SYNGR1 – Synaptogyrin-1, Homo sapiens

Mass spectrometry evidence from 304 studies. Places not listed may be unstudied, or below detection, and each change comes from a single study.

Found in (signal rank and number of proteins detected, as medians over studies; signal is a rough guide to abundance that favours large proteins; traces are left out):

- temporal cortex; rank 36 of 4800 (2 studies, 23 to 48)
- dentate gyrus; rank 140 of 4900 (1 study)
- temporal lobe; rank 140 of 3800 (1 study)
- parietal cortex; rank 180 of 3700 (1 study)
- cerebellum; rank 200 of 3700 (4 studies, 140 to 420)
- substantia nigra; rank 270 of 4800 (3 studies, 82 to 1000)
- occipital cortex; rank 250 of 3800 (1 study)
- frontal cortex; rank 290 of 3700 (5 studies, 77 to 1700)
- cerebral cortex; rank 360 of 5500 (5 studies, 290 to 2400)
- brain; rank 390 of 4700 (5 studies, 16 to 1400)
- motor cortex; rank 360 of 3000 (1 study)
- IMR-90 cells; rank 700 of 7500 (1 study)
- meninges; rank 400 of 2400 (1 study)
- brainstem; rank 540 of 4000 (1 study)
- temporal artery; rank 580 of 4200 (1 study)
- middle temporal gyrus; rank 530 of 3200 (1 study)
- pheochromocytoma cells; rank 570 of 3600 (1 study)
- sensorimotor cortex; rank 620 of 3200 (1 study)
- iPSC-derived dopaminergic neurons; rank 1200 of 8800 (1 study)
- iPSC-derived neurons; rank 1100 of 6900 (3 studies, 660 to 3400)
- entorhinal cortex; rank 990 of 4800 (1 study)
- medulla oblongata; rank 840 of 2900 (1 study)
- iPSC-derived midbrain dopaminergic neurons; rank 1300 of 6800 (2 studies, 1000 to 1600)
- bone marrow; rank 980 of 3800 (2 studies, 460 to 1500)
- meningioma; rank 810 of 2100 (1 study)
- CA1 region of hippocampus; rank 1300 of 5300 (1 study)
- SK-N-BE(2) cells; rank 1600 of 7600 (1 study)
- MNT-1 cells; rank 1500 of 5800 (2 studies, 740 to 2200)
- sperm; rank 1400 of 5000 (5 studies, 420 to 2400)
- sputum; rank 1000 of 2600 (1 study)
- myotubes; rank 1400 of 4800 (1 study)
- olfactory mucosa; rank 1200 of 3300 (1 study)
- glioblastoma; rank 1700 of 6400 (3 studies, 910 to 2500)
- hippocampus; rank 1400 of 4200 (3 studies, 660 to 2400)
- leukemic stem/progenitor cells; rank 1900 of 7800 (1 study)
- induced neurons; rank 1900 of 7600 (3 studies, 1700 to 3300)
- gingival fibroblasts (Homo sapiens with Human alphaherpesvirus 1); rank 1600 of 5200 (1 study)
- white matter; rank 1600 of 5200 (2 studies, 1300 to 2000)
- occipital artery; rank 1500 of 4200 (1 study)
- granulosa cells; rank 1700 of 5700 (1 study)
- perirhinal cortex; rank 1600 of 4900 (1 study)
- BE(2)-C cells; rank 2000 of 7400 (1 study)
- high-grade glioma; rank 1400 of 3500 (2 studies)
- medulloblastoma tumor; rank 2200 of 8300 (1 study)
- glioma stem cells; rank 2000 of 7000 (3 studies, 1600 to 5800)
- diffuse intrinsic pontine glioma cells; rank 1500 of 3800 (1 study)
- adrenal gland; rank 1800 of 5600 (2 studies, 1500 to 2200)
- melanoma; rank 2100 of 7300 (3 studies, 2000 to 4000)
- fibroblasts; rank 2000 of 6200 (2 studies, 1500 to 2400)
- olfactory bulb; rank 1300 of 2700 (1 study)
- prefrontal cortex; rank 1800 of 5000 (2 studies, 300 to 3300)
- thoracic aorta; rank 2100 of 6800 (1 study)
- mobilized peripheral blood CD34+ cells; rank 2400 of 8300 (1 study)
- LX-2 cells; rank 2200 of 7300 (2 studies, 1400 to 3000)
- blood; rank 1500 of 3400 (1 study)
- AML blasts; rank 2000 of 5800 (2 studies, 540 to 3500)
- HFF-1 cells; rank 2000 of 5400 (3 studies, 1600 to 3100)
- HEK293 Flp-In cells; rank 2500 of 8400 (1 study)
- neurons; rank 2100 of 5800 (1 study)
- AC16 cells; rank 2200 of 6500 (2 studies, 1700 to 2700)
- AML cells; rank 2000 of 5400 (2 studies, 1900 to 2200)
- ME-1 cells; rank 2100 of 5800 (1 study)
- dorsolateral prefrontal cortex; rank 1500 of 2800 (1 study)
- monocytes; rank 1300 of 2300 (1 study)
- Purkinje cells; rank 1600 of 3400 (1 study)
- Flp-In T-REx 293 cells; rank 2600 of 8300 (1 study)
- premotor cortex; rank 1800 of 3700 (1 study)
- MV4-11 cells; rank 2400 of 6700 (5 studies, 1400 to 4300)
- iPSC-derived macrophages; rank 2400 of 6400 (2 studies, 2200 to 2600)
- NCI-H660 cells; rank 2900 of 9500 (1 study)
- articular chondrocytes; rank 2600 of 7200 (1 study)
- telencephalic organoids; rank 2300 of 5900 (1 study)
- iPSC-derived cardiomyocyte differentiation culture; rank 2000 of 4400 (1 study)
- mesenchymal stem cells; rank 1600 of 2700 (1 study)
- neutrophils; rank 2000 of 4100 (2 studies, 1800 to 2200)
- THP-1 cells; rank 2400 of 6100 (6 studies, 2100 to 4900)
- double-positive cells; rank 2400 of 5800 (1 study)
- Jurkat cells; rank 2700 of 7500 (3 studies, 2500 to 5100)
- Kasumi-1 cells; rank 2100 of 4500 (1 study)
- OMM2.3 cells; rank 1800 of 3300 (1 study)
- blood neutrophils; rank 2000 of 4000 (7 studies, 820 to 2500)
- HD-MB03 cells; rank 2100 of 4300 (2 studies, 1900 to 2400)
- Merkel cell carcinoma xenograft tumor (Homo sapiens with Mus musculus); rank 3400 of 11000 (1 study)
- induced pluripotent stem cells; rank 2900 of 7800 (7 studies, 2500 to 6500)
- cardiac organoids; rank 2000 of 3700 (1 study)
- HEK293 cells; rank 2800 of 7100 (19 studies, middle half 2400 to 3600)
- skin tumor; rank 2700 of 6500 (1 study)
- skin; rank 2400 of 5000 (4 studies, 360 to 3400)
- medulloblastoma; rank 3000 of 7700 (2 studies, 2100 to 3900)
- U2OS cells; rank 2900 of 7100 (4 studies, 2600 to 3100)
- MCF-7 cells; rank 3000 of 7300 (6 studies, 1900 to 5000)
- exocrine pancreas; rank 2600 of 5800 (2 studies, 2600 to 2700)
- dermal fibroblasts; rank 3000 of 7100 (2 studies)
- cerebral organoids; rank 2900 of 6500 (4 studies, 2400 to 3300)
- HEK293T cells; rank 3000 of 7100 (15 studies, middle half 2600 to 3300)
- SKM-1 cells; rank 2900 of 6000 (1 study)
- ChiPS4 cells; rank 2300 of 3900 (1 study)
- SK-MEL-28 cells; rank 3100 of 7000 (2 studies, 2200 to 4100)
- stratum corneum; rank 2200 of 3500 (1 study)
- stem cell-derived cardiomyocyte aggregates; rank 2400 of 4000 (1 study)
- HMC3 cells; rank 3400 of 8100 (2 studies, 2200 to 4700)
- hepatic stellate cells; rank 3100 of 6400 (1 study)
- THP-1 macrophages; rank 2900 of 5600 (1 study)
- skin organoid epidermis; rank 3300 of 7100 (1 study)
- heart left ventricle; rank 2900 of 5500 (1 study)
- cholangiocytes; rank 3400 of 7500 (1 study)
- A549 cells; rank 3800 of 8700 (4 studies, 2300 to 4300)
- pancreatic islets; rank 3100 of 5800 (2 studies, 3100 to 3200)
- HFF-1 cells (Homo sapiens with Human betaherpesvirus 5); rank 2900 of 5100 (1 study)
- iPSC-derived cortical neurons; rank 3000 of 5500 (2 studies, 2800 to 3300)
- peripheral blood AML blasts; rank 3100 of 5500 (1 study)
- cortical organoids; rank 3100 of 5500 (2 studies, 2900 to 3200)
- CD34+ bone marrow cells; rank 2700 of 4100 (1 study)
- retinal pigment epithelium; rank 3500 of 7100 (1 study)
- PC-3 cells; rank 3600 of 7200 (4 studies, 1600 to 4400)
- NCI-H2030 cells; rank 3300 of 6200 (1 study)
- anterior lens capsule; rank 3100 of 5500 (1 study)
- left ventricle; rank 3500 of 6700 (2 studies, 2300 to 4700)
- Ramos cells; rank 2800 of 4200 (1 study)
- iPSC-derived cardiomyocytes; rank 4000 of 8800 (2 studies, 3500 to 4600)
- PSN1 cells; rank 4100 of 8900 (1 study)
- choroid plexus organoids; rank 3500 of 6300 (1 study)
- LPS141 cells; rank 3600 of 6600 (1 study)
- SaOS-2 cells; rank 3700 of 7000 (1 study)
- prostate cancer organoids; rank 3700 of 7100 (1 study)
- pancreatic neuroendocrine neoplasm; rank 3700 of 7000 (1 study)
- peripheral blood mononuclear cells; rank 3600 of 6600 (1 study)
- HCT116 cells; rank 4200 of 8500 (2 studies, 3500 to 4900)
- myocardium; rank 3600 of 6000 (1 study)
- T-REx-293 cells; rank 3900 of 7100 (2 studies, 3600 to 4200)
- neural progenitor cells; rank 3700 of 6500 (2 studies, 2500 to 5000)
- SW480 cells; rank 4200 of 8000 (2 studies, 4100 to 4200)
- OCI-AML2 cells; rank 3600 of 6100 (1 study)
- SET-2 cells; rank 3600 of 5900 (1 study)
- H1299 cells; rank 4000 of 7500 (2 studies, 2800 to 5300)
- Panc-1 cells; rank 3900 of 7000 (2 studies, 2300 to 5600)
- LNCaP cells; rank 3800 of 6600 (3 studies, 2900 to 4100)
- HAP1 cells; rank 4000 of 7100 (5 studies, 1800 to 4700)
- SW1990 cells; rank 4000 of 7000 (1 study)
- iPSC-derived midbrain progenitor cells; rank 3900 of 6700 (1 study)
- DU145 cells; rank 3800 of 6200 (2 studies, 3600 to 4000)
- A375 cells; rank 4300 of 8000 (2 studies, 3400 to 5200)
- peripheral blood leukemia cells; rank 3700 of 5600 (2 studies, 3600 to 3700)
- T47D cells; rank 3800 of 5900 (1 study)
- MM6 cells; rank 3800 of 5900 (1 study)
- interventricular septum; rank 3600 of 5400 (1 study)
- astrocytes (Homo sapiens with Severe acute respiratory syndrome coronavirus 2); rank 3700 of 5600 (1 study)
- astrocytes (Homo sapiens with Human immunodeficiency virus 1 with Severe acute respiratory syndrome coronavirus 2); rank 3700 of 5600 (1 study)
- COR-L24 cells; rank 4600 of 8500 (1 study)
- iPSC-derived astrocytes; rank 4100 of 6800 (2 studies, 3900 to 4400)
- SK-MEL-2 cells; rank 4100 of 6600 (1 study)
- pancreas; rank 4000 of 6300 (2 studies, 3900 to 4100)
- Flp-In 293 cells; rank 4600 of 7700 (1 study)
- TEX cells; rank 4400 of 6800 (1 study)
- bone marrow plasma cells; rank 4100 of 5900 (1 study)
- OVCAR-8 cells; rank 4200 of 6000 (1 study)
- placenta barrier model; rank 4600 of 7000 (1 study)
- ovarian tumor; rank 4700 of 7300 (1 study)
- Calu-3 cells; rank 4800 of 7400 (2 studies, 4600 to 5000)
- valve interstitial cells; rank 5000 of 7600 (1 study)
- WM239A cells; rank 5000 of 7200 (1 study)
- MDA-MB-468 cells; rank 5100 of 7400 (2 studies, 2800 to 7500)
- MEL202 R625G-DEG cells; rank 5300 of 7900 (1 study)
- K562 cells; rank 5300 of 7800 (2 studies, 4800 to 5800)
- HMy2.C1R cells; rank 5400 of 7700 (1 study)
- KYSE-270 cells; rank 5700 of 8300 (1 study)
- prostate cancer cells; rank 6400 of 9600 (1 study)
- 1321N1 cells; rank 6800 of 11000 (1 study)
- embryoid bodies; rank 6600 of 9500 (1 study)

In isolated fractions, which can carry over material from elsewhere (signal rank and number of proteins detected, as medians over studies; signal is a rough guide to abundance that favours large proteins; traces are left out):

- P493-6 cells, membranes; rank 74 of 2700 (1 study)
- prefrontal cortex, small extracellular vesicles; rank 38 of 510 (1 study)
- brain, extracellular vesicles; rank 94 of 2400 (2 studies, 83 to 110)
- middle frontal gyrus, membranes; rank 150 of 1700 (1 study)
- IMR-90 cells, soluble fraction; rank 350 of 7100 (1 study)
- prefrontal cortex, large extracellular vesicles; rank 190 of 1100 (1 study)
- NGP cells, plasma membrane; rank 450 of 5500 (1 study)
- SK-N-BE(2)-C cells, plasma membrane; rank 420 of 4900 (1 study)
- prefrontal cortex, extracellular vesicles; rank 180 of 820 (1 study)
- hippocampus, extracellular vesicles; rank 190 of 870 (1 study)
- substantia nigra, neuromelanin granules; rank 280 of 1800 (1 study)
- Kelly cells, plasma membrane; rank 480 of 3400 (1 study)
- HEK293T cells, lysosomes; rank 440 of 2700 (1 study)
- caudate nucleus, extracellular vesicles; rank 250 of 840 (1 study)
- A549 cells, late endosomes (Homo sapiens with Influenza A virus); rank 880 of 7200 (1 study)
- retina, RIPA buffer extract; rank 810 of 4600 (1 study)
- vascular smooth muscle cells, extracellular vesicles; rank 760 of 3900 (1 study)
- HEK293 cells, mitochondria; rank 1100 of 7000 (2 studies, 700 to 1400)
- hippocampus, RIPA buffer extract; rank 890 of 4200 (1 study)
- cerebral cortex, microvessels; rank 1100 of 6100 (1 study)
- induced pluripotent stem cells, mitochondria-enriched membranes; rank 820 of 3300 (1 study)
- white matter, extracellular vesicles; rank 880 of 3500 (1 study)
- HEK293F cells, cytoplasm; rank 1200 of 5700 (1 study)
- A549 cells, early endosomes (Homo sapiens with Influenza A virus); rank 1400 of 7400 (1 study)
- NBL-S cells, plasma membrane; rank 1200 of 4800 (1 study)
- neuroblastoma xenograft, plasma membrane; rank 1200 of 4300 (1 study)
- foreskin fibroblasts, cytoplasm; rank 1700 of 5900 (1 study)

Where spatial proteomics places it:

- Golgi apparatus, including endosome and lysosome (UniProt gives cytoplasmic vesicle and secretory vesicle); HCC827 cells, MCF7 cells, NCI-H322 cells
- ribosome; SGBS adipocytes

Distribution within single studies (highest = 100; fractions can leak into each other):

- skin cancer cell lines 100, bone cancer cell lines 84, breast cancer cell lines 82, pleura cancer cell lines 70, down to large intestine cancer cell lines 22
- HCC1569 cells 100, HCC70 cells 77, SK-BR-3 cells 65, BT-549 cells 58, down to MCF7 cells 33
- HCC1419 cells 100, MDA-MB-157 cells 61, CAL-51 cells 60, T47D cells 51, down to SUM149PT cells 35
- ME-1 cells 100, MM1 cells 72, MV4-11 cells 50, SKM-1 cells 28, down to Mono-Mac-6 cells 3
- SK-MEL-1 cells 100, SK-MEL-3 cells 77, SH-4 cells 43, G-361 cells 23, down to A375 cells 14
- COG-LL-355h cells 100, COG-LL-394h cells 94, MHH-CALL-4 cells 90, NALL-1 cells 79, down to P30-OHKUBO cells 14
- COR-L24 cells 100, KYSE-270 cells 39, TT cells 30, SU.86.86 cells 6
- HEK293T cells 100, Jurkat cells 38, CAL-33 cells 25, SK-N-AS cells 20
- stromal vascular fraction 100
- PH5CH hepatocytes 100, PLC/PRF/5 cells 76, HLE cells 31, Huh7 cells 22, down to HepG2 cells 7
- PH5CH-LTm cells 100, PH5CM-LTb1 cells 86, PH5CH cells 68, PLC/PRF/5 cells 52, down to HepG2 cells 5
- NOMO-1 cells 100, K562 cells 21
- fractions of HEK293T cells: SEC61b-positive ER membrane vesicles 100, microsomes 88, whole 34
- fractions of MDA-MB-231 cells: motile vesicles 100, large extracellular vesicles 70, blebbisomes 12, small extracellular vesicles 12

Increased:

- 22Rv1 prostate cancer cells vs benign RWPE-1 cells, both in MEM — human 22Rv1 prostate cancer cells vs human RWPE-1 benign prostate epithelial cells — quantified only in 22Rv1 (n=3)
- doxycycline-induced EWSR1-FLI1 knockdown vs untreated — human A673 Ewing sarcoma cells with doxycycline-inducible EWSR1-FLI1 shRNA — 1.5-fold (n=3)
- term vs second trimester gestation — extracellular vesicles isolated from human amniotic fluid — 2.1-fold (n=6)
- cortical organoids (IDMA medium) vs undifferentiated iPSCs — 10-week cortical organoids differentiated from human induced pluripotent stem cells vs human induced pluripotent stem cells (UCLiOO017-A-1 line) — 7.6-fold (n=3)
- cortical organoids (BrainPhys medium) vs undifferentiated iPSCs — 10-week cortical organoids differentiated from human induced pluripotent stem cells vs human induced pluripotent stem cells (UCLiOO017-A-1 line) — 12-fold (n=3)
- 14 days of differentiation (PBS) vs undifferentiated — human neural stem cells differentiated in culture for 14 days vs human neural stem cells in culture — 4.2-fold (n=3)
- gefitinib-resistant HCC827/GR vs parental HCC827 — human HCC827 lung adenocarcinoma cells — quantified only in GR resistant (n=3)
- SDHA knockout vs control — human HEK293 cells — 1.8-fold (n=3)
- narciclasine (24 h) vs DMSO — human HMC3 microglial cells — 1.6-fold (n=3)
- Torin2 (24 h) vs DMSO — human HMC3 microglial cells — 2.4-fold (n=3)
- replicative senescent vs proliferative — NP-40-insoluble fraction of human IMR90 lung fibroblasts — 1.6-fold (n=4)
- replicative senescent vs proliferative, both ATP-supplemented — NP-40-soluble fraction of human IMR90 lung fibroblasts — 1.6-fold (n=4)
- Ngn2-induced neurons (18 days) vs hiPSCs — human hiPSC-derived Ngn2-induced neurons vs human hiPSCs — 24-fold (n=2)
- day 7 of neuronal induction vs undifferentiated iPSCs — human iPSC-derived cells carrying doxycycline-inducible NGN2, cultured feeder-free — 4.3-fold (n=3)
- day 14 of neuronal induction vs undifferentiated iPSCs — human iPSC-derived cells carrying doxycycline-inducible NGN2, cultured feeder-free — 7.4-fold (n=3)
- day 17 of differentiation vs day 0 — human induced pluripotent stem cells differentiated into keratinocytes in culture — 2-fold (n=5)
- day 4 of differentiation vs day 0 iPSCs — human Ff-I01 iPSCs differentiated into hepatocyte-like cells in 2D culture — 1.6-fold (n=2)
- day 7 of differentiation vs day 0 iPSCs — human Ff-I01 iPSCs differentiated into hepatocyte-like cells in 2D culture — 1.4-fold (n=3)
- day 11 of differentiation vs day 0 iPSCs — human Ff-I01 iPSCs differentiated into hepatocyte-like cells in 2D culture — 2.1-fold (n=3)
- day 13 of differentiation vs day 0 iPSCs — human Ff-I01 iPSCs differentiated into hepatocyte-like cells in 2D culture — 3.9-fold (n=3); this study has 2 more such comparisons
- LNCaP prostate cancer cells vs benign RWPE-1 cells, both in MEM — human LNCaP prostate cancer cells vs human RWPE-1 benign prostate epithelial cells — quantified only in LNCaP (n=3)
- compound T (48 h) vs DMSO — human LNCaP cells — 1.6-fold (n=3)
- day 15 of differentiation vs day 0, wild type — human LUHMES cells differentiated towards neurons in culture — 1.6-fold (n=3)
- squamous cell carcinoma vs adenocarcinoma — early-stage non-small cell lung cancer tumours — 1.3-fold (n=32)
- tamoxifen-resistant (TAMR) vs parental, both serum-starved and unstimulated — human MCF7 breast cancer cells — 3.9-fold (n=3)
- tamoxifen-resistant (TAMR) cells with 4-hydroxytamoxifen vs parental cells in normal medium — human MCF7 breast cancer cells — 2.6-fold (n=3)
- CAF-induced MDSC vs immature dendritic cells — monocyte-derived myeloid cells from healthy human blood donors — 4.5-fold (n=3)
- day 120 vs day 40 in hSYN1::dTomato+ neurons — hSYN1::dTomato-positive cells FACS-sorted from telencephalic organoids grown from human H9 dual reporter stem cells — 1.4-fold (n=3)
- RMC-7977 (168 h) vs DMSO — human PANC-1 pancreatic cancer cells — 2-fold (n=3)
- PC3 prostate cancer cells vs benign RWPE-1 cells, both in MEM — human PC3 prostate cancer cells vs human RWPE-1 benign prostate epithelial cells — quantified only in PC3 (n=3)
- FT671 vs DMSO, undifferentiated — human SH-SY5Y neuroblastoma cells — quantified only in Undiff FT671 (n=3)
- differentiation for 10 days vs undifferentiated, wild type — human SH-SY5Y neuroblastoma cells — 2.3-fold (n=3)
- abrocitinib 4 weeks vs before treatment, lesional skin — skin tape strips from adults with moderate-to-severe atopic dermatitis, abrocitinib arm — 1.7-fold (n=11)
- aging vs control — human WI-38 fibroblast cells — 2.5-fold

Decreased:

- adrenocortical tumour vs normal adrenal tissue — adrenal gland tissue from children — 1.8-fold (n=32)
- prototypic OROV BeAn infection vs mock — brain organoids derived from human induced pluripotent stem cells — 1.7-fold (n=3)
- colon tumour vs non-tumour mucosa — extracellular vesicles isolated from the interstitium of human colon tissue — 2.8-fold (n=10)
- embryoid bodies vs iPSCs — embryoid bodies differentiated from human hi12 iPSCs vs human hi12 induced pluripotent stem cells — 1.8-fold (n=3)
- day 1 vs day 0 of neuronal differentiation — H9 human embryonic stem cells differentiating into induced neurons by NGN2 induction — 1.5-fold (n=2)
- day 2 vs day 0 of neuronal differentiation — H9 human embryonic stem cells differentiating into induced neurons by NGN2 induction — 1.8-fold (n=2)
- day 4 vs day 0 of neuronal differentiation — H9 human embryonic stem cells differentiating into induced neurons by NGN2 induction — 2.3-fold (n=2)
- day 6 vs day 0 of neuronal differentiation — H9 human embryonic stem cells differentiating into induced neurons by NGN2 induction — 2.5-fold (n=2); this study has 3 more such comparisons
- passage 0 vs day 17 of differentiation — human induced pluripotent stem cells differentiated into keratinocytes in culture — 2.3-fold (n=5)
- human plasma-like medium vs conventional DMEM, both in 2D culture — human MCF-7 breast cancer cells — 2-fold (n=4)
- 100 nM crenolanib vs DMSO control — extracellular vesicles secreted by human MOLM-14 acute myeloid leukemia cells — 1.7-fold (n=3)
- 10 nM crenolanib plus 50 nM HPI-1 vs DMSO control — extracellular vesicles secreted by human MOLM-14 acute myeloid leukemia cells — 1.7-fold (n=3)
- JNJ-64619178 plus indisulam (96 h) vs DMSO — human PSN1 pancreatic cancer cells — 1.9-fold (n=8)
- 10 µM TCBPA vs DMSO (8 days) — in vitro differentiated human SGBS adipocytes — 1.5-fold (n=4)
- semantic dementia vs non-demented controls — laser-microdissected grey matter of temporal cortex from human post-mortem brain — 1.5-fold (n=22)
- BAP1 overexpression vs control — trophoblast organoids derived from human trophoblast stem cells — 1.6-fold (n=3)
- MS chronic inactive lesion vs control white matter — laser-microdissected formalin-fixed post-mortem human brain tissue — quantified only in control white matter (n=3)

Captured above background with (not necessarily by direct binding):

- EGFP-MAST1 truncation mast27 pull-down vs EGFP alone — GFP-Trap pull-downs from human HEK293 cells overexpressing EGFP-tagged constructs — quantified only in MAST1 trunc 27 (n=3)
- EGFP-MAST1 truncation mast116 pull-down vs EGFP alone — GFP-Trap pull-downs from human HEK293 cells overexpressing EGFP-tagged constructs — quantified only in MAST1 trunc 116 (n=3)
- lysosomal APEX2 (LAMP1) vs cytosolic APEX2 (NES) — streptavidin pull-downs of APEX2-biotinylated proteins from human HEK293T cells — 4.1-fold (n=3)
- late endosome/lysosome APEX2 (LAMTOR1) vs cytosolic APEX2 (NES) — streptavidin pull-downs of APEX2-biotinylated proteins from human HEK293T cells — 6.2-fold (n=3)
- PLD3-FLAG pull-down vs untagged PLD3 control — anti-FLAG pull-downs from human HEK293T cells co-expressing PLD3 and FICD — 24-fold (n=3)

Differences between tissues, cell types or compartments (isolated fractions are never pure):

- late vs early endosomes, infected without amphotericin B — Homo sapiens A549 cells — 2-fold higher (n=3)
- density fraction 4 (endo-lysosomal-enriched EVs) vs fraction 1 (plasma membrane-enriched EVs) — extracellular vesicles isolated by density gradient from postmortem brain tissue of individuals with Alzheimer's disease — 2.1-fold higher (n=8)
- density fraction 8 vs fraction 1 — extracellular vesicles isolated by density gradient from postmortem brain tissue of individuals with Alzheimer's disease — 1.9-fold higher (n=5)
- nuclear fraction vs cytoplasmic fraction — Homo sapiens HEK293F cells — quantified only in cytoplasm input (n=4)
- microsomes vs cell lysate — human HEK293T cells expressing cleavable epitope-tagged SEC61b — 2.4-fold higher (n=3)
- HepG2 cells vs PH5CH hepatocytes — Homo sapiens — 14-fold lower (n=3)
- HUVECs vs iPSCs — Homo sapiens — quantified only in iPSC (n=3)
- MoVes vs small EVs — extracellular vesicles from human MDA-MB-231 breast cancer cells — 8.7-fold higher (n=3)
- hSYN1::dTomato+ neurons vs SOX2::EGFP+ progenitors at day 60 — Homo sapiens — 1.7-fold higher (n=3)
- ductal organoids vs exocrine tissue — Homo sapiens — quantified only in Exocrine tissue (n=2)
- large EVs vs small EVs, both from non-demented controls — Homo sapiens prefrontal cortex — 8.2-fold lower (n=3, technical repeats)
- whole adipose tissue vs stromal vascular fraction — Homo sapiens — quantified only in Stromal vascular fraction (n=7)
- white matter vs cortex in control brain — laser-microdissected formalin-fixed post-mortem human brain tissue — 13-fold lower (n=3)